# Salmo salar Fructose-bisphosphate aldolase (ALDOA)

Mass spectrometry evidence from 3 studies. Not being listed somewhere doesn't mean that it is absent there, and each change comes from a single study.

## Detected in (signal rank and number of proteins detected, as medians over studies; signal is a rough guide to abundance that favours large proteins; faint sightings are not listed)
- telencephalon: rank 30 of 9700 (1 study)
- cerebellum: rank 33 of 9300 (1 study)
- pituitary gland: rank 35 of 9400 (1 study)
- optic tectum: rank 41 of 9400 (1 study)
- medulla oblongata: rank 41 of 9100 (1 study)
- skin mucus: rank 49 of 860 (1 study)
- foodcrust: rank 100 of 190 (1 study)